== RH42110p (Dmel\CG11123), Drosophila melanogaster [Q7JX95] ==

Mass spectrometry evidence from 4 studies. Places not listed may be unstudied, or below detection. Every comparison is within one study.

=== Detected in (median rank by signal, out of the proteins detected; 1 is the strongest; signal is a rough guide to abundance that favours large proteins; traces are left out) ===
- larva — no. 2400 of 5000 (1 study)
- S2R+ cells — no. 2300 of 4200 (1 study)
- prepupa — no. 3600 of 6900 (1 study)

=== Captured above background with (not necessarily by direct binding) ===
- oligo-dT polyA+ RNA pull-downs from Drosophila S2 cells | formaldehyde crosslinked vs non-crosslinked | 5.6× (n=3)

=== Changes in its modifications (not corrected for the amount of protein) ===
- K314 SUMOylation (diGly remnant on lysine) (Q7JX95): ovaries of adult Drosophila melanogaster, Ni-affinity purified and K-GG enriched | 6xHis-SUMO-TR pull-down vs wild-type control pull-down | quantified only in His-SUMO (n=3)